## ADE13, Adenylosuccinate lyase, Candida albicans [A0A1D8PT56]

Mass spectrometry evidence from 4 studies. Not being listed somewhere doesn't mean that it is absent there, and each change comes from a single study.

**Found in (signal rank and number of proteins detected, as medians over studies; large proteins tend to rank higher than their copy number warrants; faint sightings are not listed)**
- cultured cells | rank 250 of 3600 (3 studies, 240 to 390)
- bone marrow-derived macrophages (Mus musculus with Candida albicans) | rank 820 of 9300 (1 study)

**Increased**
- Lee medium vs YNB minimal medium — Candida albicans SC5314 cells — 1.9x (n=4)
- Spider medium vs YNB minimal medium — Candida albicans SC5314 cells — 1.9x (n=4)